DYRK1B Dual specificity tyrosine-phosphorylation-regulated kinase 1B, Homo sapiens

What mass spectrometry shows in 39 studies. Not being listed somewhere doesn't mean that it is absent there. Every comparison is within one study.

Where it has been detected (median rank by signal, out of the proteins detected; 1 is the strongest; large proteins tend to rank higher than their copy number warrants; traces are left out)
adipose-derived stem cells — no. 350 of 3100 (1 study)
melanoma tumor — no. 400 of 2700 (1 study)
nasal mucosa — no. 1700 of 4000 (1 study)
HEK293 Flp-In cells — no. 2800 of 8400 (1 study)
MAST109 cells — no. 3800 of 8700 (1 study)
lymphoma cell lines — no. 4000 of 9100 (1 study)
KCNR cells — no. 3900 of 8700 (1 study)
induced neurons — no. 3800 of 7600 (3 studies, 3000 to 6700)
iPSC-derived neurons — no. 4000 of 7600 (2 studies, 3700 to 4400)
pancreatic cancer cells — no. 3700 of 6300 (1 study)
Mast97 cells — no. 4400 of 8700 (1 study)
PANC-1 cells — no. 4500 of 7500 (4 studies, 3000 to 4900)
HT-29 cells — no. 5100 of 9400 (2 studies, 4500 to 5800)
induced pluripotent stem cells — no. 4900 of 7800 (1 study)
MCF7 cells — no. 4700 of 6900 (1 study)
BT-549 cells — no. 4900 of 7000 (1 study)
cultured cancer cells — no. 5400 of 8300 (1 study)
lentoid bodies — no. 5600 of 8700 (1 study)
NCI-H660 cells — no. 6100 of 9500 (1 study)

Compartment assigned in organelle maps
cytosol (UniProt gives nucleus and nucleolus) — NCI-H2009 cells

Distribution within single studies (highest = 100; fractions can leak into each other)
MCF7 cells 100, SK-BR-3 cells 68, BT-549 cells 60, LCC2 cells 60, down to HCC1954 cells 25
HCC1419 cells 100, MCF7 cells 70, T47D cells 48, HCC1143 cells 44, down to SUM149PT cells 20
HCC1599 cells 100, SUM185PE cells 73, MDA-MB-453 cells 49, HCC1937 cells 47, down to HCC2157 cells 31
Kasumi-10 cells 100, MHH-CALL-4 cells 81, CCRF-SB cells 78, BE-13 cells 68, down to NALM-6 cells 9
PANC-1 cells 100, MIA PaCa-2 cells 15, AsPC-1 cells 11, Panc 10.05 cells 6, down to HPAC cells 4

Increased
FACS-sorted erythroid cells from in vitro differentiation of human CD34+ hematopoietic stem and progenitor cells | late basophilic stage vs proerythroblast/early basophilic stage | 1.5-fold (n=4)
proliferative early-passage human IMR90 lung fibroblasts | Inflachromene (5 days) vs untreated | quantified only in Inflachromene (n=3)
proliferative early-passage human IMR90 lung fibroblasts | serum starvation (0.01% FBS, 1 day) vs complete medium | 2.2-fold (n=3)
proliferative early-passage human IMR90 lung fibroblasts | hydrogen peroxide (2 h, lysed 24 h later) vs untreated | 2.1-fold (n=3)
human iPSC-derived cells carrying doxycycline-inducible NGN2, cultured feeder-free | day 7 of neuronal induction vs undifferentiated iPSCs | 3.1-fold (n=3)
human iPSC-derived cells carrying doxycycline-inducible NGN2, cultured feeder-free | day 14 of neuronal induction vs undifferentiated iPSCs | 3.3-fold (n=3)
human KOLF2.1J iPSCs differentiated into neurons in culture | day 3 of neuronal differentiation vs undifferentiated iPSCs | quantified only in day 3 (n=5)
human KOLF2.1J iPSCs differentiated into neurons in culture | day 7 of neuronal differentiation vs undifferentiated iPSCs | quantified only in day 7 (n=5)
human KOLF2.1J iPSCs differentiated into neurons in culture | day 10 of neuronal differentiation vs undifferentiated iPSCs | quantified only in day 10 (n=5)
human KOLF2.1J iPSCs differentiated into neurons in culture | day 14 of neuronal differentiation vs undifferentiated iPSCs | quantified only in day 14 (n=5); this study has 2 more such comparisons
human LUHMES cells differentiated towards neurons in culture | day 15 of differentiation vs day 0, wild type | 3.8-fold (n=3)
early-stage non-small cell lung cancer tumours | large cell neuroendocrine carcinoma vs adenocarcinoma | 1.3-fold (n=10)
human MCF7 breast cancer cells | STARD7 shRNA knockdown vs control shRNA | 2.3-fold (n=3)
human PANC-1 pancreatic cancer cells | RMC-7977 (24 h) vs DMSO | 1.9-fold (n=3)
human PANC-1 pancreatic cancer cells | RMC-7977 (168 h) vs DMSO | 2.1-fold (n=3)
human SH-SY5Y neuroblastoma cells | differentiation for 10 days vs undifferentiated, wild type | 2-fold (n=3)

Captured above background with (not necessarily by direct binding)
streptavidin pull-downs of BioID-labelled proteins from human Flp-In T-REx 293 cells | PIH1D1 BioID vs EGFP BioID, starvation | 2-fold (n=3)
XO44 probe pull-downs from human MV4-11 cells | 1 µM XO44 probe vs no probe (DMSO only) | quantified only in Probe only (n=2)

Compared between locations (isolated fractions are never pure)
Homo sapiens A549 cells | late vs early endosomes, infected without amphotericin B | 6.7-fold higher (n=3)

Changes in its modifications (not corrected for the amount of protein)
T41 phosphorylation (Q9Y463): human RPE1 epithelial cells | DYRK1B-SFB overexpression (doxycycline, 36 h) vs DYRK1B control line | 5.9-fold higher (n=2)
Y273 phosphotyrosine (Q9Y463): human TMD8 lymphoma cells expressing BTK | BTK L528W vs wild-type BTK, both DMSO-treated | 1.8-fold higher (n=2)
Y273 phosphotyrosine (Q9Y463): human TMD8 lymphoma cells expressing BTK | pirtobrutinib vs DMSO in wild-type BTK cells | 2.6-fold higher (n=2)
Y273 phosphotyrosine (Q9Y463): human TMD8 lymphoma cells expressing BTK | pirtobrutinib vs DMSO in BTK L528W cells | 1.7-fold higher (n=3)
Y273 and/or S276 phosphorylation (Q9Y463): differentiated human SGBS adipocytes at day 12 vs human SGBS preadipocytes | differentiated adipocytes (solvent) vs preadipocytes | quantified only in preadipocytes (n=4)